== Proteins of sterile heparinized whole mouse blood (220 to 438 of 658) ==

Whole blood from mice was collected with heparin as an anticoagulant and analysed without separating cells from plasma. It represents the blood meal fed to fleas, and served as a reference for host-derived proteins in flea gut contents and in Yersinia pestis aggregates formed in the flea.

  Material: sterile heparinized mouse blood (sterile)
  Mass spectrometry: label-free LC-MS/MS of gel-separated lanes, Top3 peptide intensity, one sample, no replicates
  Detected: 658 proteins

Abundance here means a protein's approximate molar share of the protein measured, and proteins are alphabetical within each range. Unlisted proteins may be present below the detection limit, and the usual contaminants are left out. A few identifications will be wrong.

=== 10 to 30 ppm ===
  Aars1 (Alanine--tRNA ligase, cytoplasmic)
  Acat2 (Acetyl-CoA acetyltransferase, cytosolic)
  Actg1 (Actin, cytoplasmic 2)
  Adh5 (Alcohol dehydrogenase class-3)
  Adk (Adenosine kinase)
  Adrm1 (Proteasomal ubiquitin receptor ADRM1)
  Agt (Angiotensinogen)
  Akr1a1 (Aldo-keto reductase family 1 member A1)
  Aldh1a7 (Aldehyde dehydrogenase, cytosolic 1)
  Aldh9a1 (4-trimethylaminobutyraldehyde dehydrogenase)
  Anxa7 (Annexin A7)
  Apoc3 (Apolipoprotein C-III)
  Apoc4 (Apolipoprotein C-IV)
  Apom (Apolipoprotein M)
  Arf3 (ADP-ribosylation factor 3)
  Arf5 (ADP-ribosylation factor 5)
  Arpc1a (Actin-related protein 2/3 complex subunit 1A)
  Azgp1 (Zinc-alpha-2-glycoprotein)
  Blmh (Bleomycin hydrolase)
  Blvra (Biliverdin reductase A)
  Btnl10 (Butyrophilin-like protein 10)
  C1ra (Complement C1r-A subcomponent)
  C8a (Complement component C8 alpha chain)
  C8b (Complement component C8 beta chain)
  C8g (Complement component C8 gamma chain)
  Calr (Calreticulin)
  Cap1 (Adenylyl cyclase-associated protein 1)
  Capns1 (Calpain small subunit 1)
  Capza1 (F-actin-capping protein subunit alpha-1)
  Casp3 (Caspase-3)
  Cbr1 (Carbonyl reductase [NADPH] 1)
  Cct3 (T-complex protein 1 subunit gamma)
  Cd36 (Platelet glycoprotein 4)
  Cd47 (Leukocyte surface antigen CD47)
  Cfd (Complement factor D)
  Cltc (Clathrin heavy chain 1)
  Cmpk1 (UMP-CMP kinase)
  Crp (C-reactive protein)
  Dars1 (Aspartate--tRNA ligase, cytoplasmic)
  Ddi2 (Protein DDI1 homolog 2)
  Dnpep (Aspartyl aminopeptidase)
  Ehd1 (EH domain-containing protein 1)
  Eif4a1 (Eukaryotic initiation factor 4A-I)
  Eif4b (Eukaryotic translation initiation factor 4B)
  Eif5 (Eukaryotic translation initiation factor 5)
  F13a1 (Coagulation factor XIII A chain)
  F13b (Coagulation factor XIII B chain)
  Faf1 (FAS-associated factor 1)
  G6pdx (Glucose-6-phosphate 1-dehydrogenase X)
  Gapvd1 (GTPase-activating protein and VPS9 domain-containing protein 1)
  Glod4 (Glyoxalase domain-containing protein 4)
  Glrx3 (Glutaredoxin-3)
  Gpx4 (Phospholipid hydroperoxide glutathione peroxidase GPX4)
  Hebp1 (Heme-binding protein 1)
  Hmbs (Porphobilinogen deaminase)
  Hnrnpk (Heterogeneous nuclear ribonucleoprotein K)
  Hsp90b1 (Endoplasmin)
  Hspa5 (Endoplasmic reticulum chaperone BiP)
  Ide (Insulin-degrading enzyme)
  Igfals (Insulin-like growth factor-binding protein complex acid labile subunit)
  Ighg2a (Immunoglobulin heavy constant gamma 2A)
  Il1rap (Interleukin-1 receptor accessory protein)
  Impa1 (Inositol monophosphatase 1)
  Impdh2 (Inosine-5'-monophosphate dehydrogenase 2)
  Ipo5 (Importin-5)
  Isg15 (Ubiquitin-like protein ISG15)
  Itga2b (Integrin alpha-IIb)
  Itgb3 (Integrin beta-3)
  Kel (Kell blood group glycoprotein homolog)
  Lancl2 (LanC-like protein 2)
  Lcat (Phosphatidylcholine-sterol acyltransferase)
  Lta4h (Leukotriene A-4 hydrolase)
  Lum (Lumican)
  Mbl2 (Mannose-binding protein C)
  Memo1 (Protein MEMO1)
  Mpst (3-mercaptopyruvate sulfurtransferase)
  Myh14 (Myosin-14)
  Myl6 (Myosin light polypeptide 6)
  Naca (Nascent polypeptide-associated complex subunit alpha, muscle-specific form)
  Nans (N-acetylneuraminate-9-phosphate synthase)
  Nap1l1 (Nucleosome assembly protein 1-like 1)
  Nsf (Vesicle-fusing ATPase)
  Nsfl1c (NSFL1 cofactor p47)
  Nt5c3a (Cytosolic 5'-nucleotidase 3A)
  Nudcd2 (NudC domain-containing protein 2)
  Ola1 (Obg-like ATPase 1)
  P01644 (Ig kappa chain V-V region HP R16.7)
  P18528 (Ig heavy chain V region 6.96)
  Pa2g4 (Proliferation-associated protein 2G4)
  Pacsin2 (Protein kinase C and casein kinase substrate in neurons protein 2)
  Pafah1b1 (Platelet-activating factor acetylhydrolase IB subunit beta)
  Pafah1b2 (Platelet-activating factor acetylhydrolase IB subunit alpha2)
  Pcbp1 (Poly(rC)-binding protein 1)
  Pcmt1 (Protein-L-isoaspartate(D-aspartate) O-methyltransferase)
  Pfas (Phosphoribosylformylglycinamidine synthase)
  Pgls (6-phosphogluconolactonase)
  Pglyrp2 (N-acetylmuramoyl-L-alanine amidase)
  Phgdh (D-3-phosphoglycerate dehydrogenase)
  Pla2g4c (Cytosolic phospholipase A2 gamma)
  Plek (Pleckstrin)
  Pltp (Phospholipid transfer protein)
  Pmm2 (Phosphomannomutase 2)
  Prps1 (Ribose-phosphate pyrophosphokinase 1)
  Psma2 (Proteasome subunit alpha type-2)
  Psma4 (Proteasome subunit alpha type-4)
  Psmb1 (Proteasome subunit beta type-1)
  Psmb6 (Proteasome subunit beta type-6)
  Psmb7 (Proteasome subunit beta type-7)
  Psmc2 (26S proteasome regulatory subunit 7)
  Psmc3 (26S proteasome regulatory subunit 6A)
  Psmc4 (26S proteasome regulatory subunit 6B)
  Psmc6 (26S proteasome regulatory subunit 10B)
  Psmd12 (26S proteasome non-ATPase regulatory subunit 12)
  Psmd14 (26S proteasome non-ATPase regulatory subunit 14)
  Psmd3 (26S proteasome non-ATPase regulatory subunit 3)
  Psmd4 (26S proteasome non-ATPase regulatory subunit 4)
  Psmd6 (26S proteasome non-ATPase regulatory subunit 6)
  Psmd7 (26S proteasome non-ATPase regulatory subunit 7)
  Psmd8 (26S proteasome non-ATPase regulatory subunit 8)
  Psme1 (Proteasome activator complex subunit 1)
  Qsox1 (Sulfhydryl oxidase 1)
  Rab11b (Ras-related protein Rab-11B)
  Rab14 (Ras-related protein Rab-14)
  Rab35 (Ras-related protein Rab-35)
  Rab5c (Ras-related protein Rab-5C)
  Rad23a (UV excision repair protein RAD23 homolog A)
  Rhd (Blood group Rh(D) polypeptide)
  Rhoa (Transforming protein RhoA)
  Rnf123 (E3 ubiquitin-protein ligase RNF123)
  Rsu1 (Ras suppressor protein 1)
  S100a9 (Protein S100-A9)
  Saa4 (Serum amyloid A-4 protein)
  Scrn3 (Secernin-3)
  Sec14l2 (SEC14-like protein 2)
  Serpina3n (Serine protease inhibitor A3N)
  Slc14a1 (Urea transporter 1)
  Sri (Sorcin)
  Stip1 (Stress-induced-phosphoprotein 1)
  Tagln2 (Transgelin-2)
  Taldo1 (Transaldolase)
  Tcp1 (T-complex protein 1 subunit alpha)
  Tfrc (Transferrin receptor protein 1)
  Tmod1 (Tropomodulin-1)
  Tpm4 (Tropomyosin alpha-4 chain)
  Tpt1 (Translationally-controlled tumor protein)
  Ttll12 (Tubulin--tyrosine ligase-like protein 12)
  Tubb1 (Tubulin beta-1 chain)
  Txnl1 (Thioredoxin-like protein 1)
  Txnrd2 (Thioredoxin reductase 2, mitochondrial)
  Ubac1 (Ubiquitin-associated domain-containing protein 1)
  Ube2l3 (Ubiquitin-conjugating enzyme E2 L3)
  Wdr1 (WD repeat-containing protein 1)
  Xpo7 (Exportin-7)
  Ywhab (14-3-3 protein beta/alpha)
  Ywhae (14-3-3 protein epsilon)

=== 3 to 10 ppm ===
  Actr3 (Actin-related protein 3)
  Ago2 (Protein argonaute-2)
  Akr1b1 (Aldo-keto reductase family 1 member B1)
  Arpc4 (Actin-related protein 2/3 complex subunit 4)
  Atp5f1b (ATP synthase F(1) complex catalytic subunit beta, mitochondrial)
  Atp6v1a (V-type proton ATPase catalytic subunit A)
  C1qb (Complement C1q subcomponent subunit B)
  Cavin2 (Caveolae-associated protein 2)
  Cct5 (T-complex protein 1 subunit epsilon)
  Cct7 (T-complex protein 1 subunit eta)
  Cct8 (T-complex protein 1 subunit theta)
  Clns1a (Methylosome subunit pICln)
  Cndp2 (Cytosolic non-specific dipeptidase)
  Coro1a (Coronin-1A)
  Dnm2 (Dynamin-2)
  Eif2s1 (Eukaryotic translation initiation factor 2 subunit 1)
  Ezr (Ezrin)
  F5 (Coagulation factor V)
  Fasn (Fatty acid synthase)
  Fh (Fumarate hydratase, mitochondrial)
  Gdi1 (Rab GDP dissociation inhibitor alpha)
  Gmfb (Glia maturation factor beta)
  Gp1ba (Platelet glycoprotein Ib alpha chain)
  Gp5 (Platelet glycoprotein V)
  Gps1 (COP9 signalosome complex subunit 1)
  Gpx3 (Glutathione peroxidase 3)
  Grhpr (Glyoxylate reductase/hydroxypyruvate reductase)
  Gsr (Glutathione reductase, mitochondrial)
  Gsto1 (Glutathione S-transferase omega-1)
  Hgfac (Hepatocyte growth factor activator serine protease)
  Hspa4l (Heat shock 70 kDa protein 4L)
  Ipo9 (Importin-9)
  Itpa (Inosine triphosphate pyrophosphatase)
  Lifr (Leukemia inhibitory factor receptor)
  Mbl1 (Mannose-binding protein A)
  Mri1 (Methylthioribose-1-phosphate isomerase)
  Msn (Moesin)
  Nmral1 (NmrA-like family domain-containing protein 1)
  Npepps (Puromycin-sensitive aminopeptidase)
  Nqo1 (NAD(P)H dehydrogenase [quinone] 1)
  Oxsr1 (Serine/threonine-protein kinase OSR1)
  P01878 (Ig alpha chain C region)
  P18524 (Ig heavy chain V region RF)
  Parvb (Beta-parvin)
  Pdcd6ip (Programmed cell death 6-interacting protein)
  Pfkm (ATP-dependent 6-phosphofructokinase, muscle type)
  Ppib (Peptidyl-prolyl cis-trans isomerase B)
  Ppp1r7 (Protein phosphatase 1 regulatory subunit 7)
  Ppp6r3 (Serine/threonine-protein phosphatase 6 regulatory subunit 3)
  Prpsap1 (Phosphoribosyl pyrophosphate synthase-associated protein 1)
  Psme2 (Proteasome activator complex subunit 2)
  Ptges3 (Prostaglandin E synthase 3)
  Rab6a (Ras-related protein Rab-6A)
  Rad23b (UV excision repair protein RAD23 homolog B)
  Rplp0 (Large ribosomal subunit protein uL10)
  Rpsa (Small ribosomal subunit protein uS2)
  Selenop (Selenoprotein P)
  Serpina3m (Serine protease inhibitor A3M)
  Serpinb1a (Leukocyte elastase inhibitor A)
  Slc25a5 (ADP/ATP translocase 2)
  Sord (Sorbitol dehydrogenase)
  Stard10 (START domain-containing protein 10)
  Uros (Uroporphyrinogen-III synthase)
  Wars1 (Tryptophan--tRNA ligase, cytoplasmic)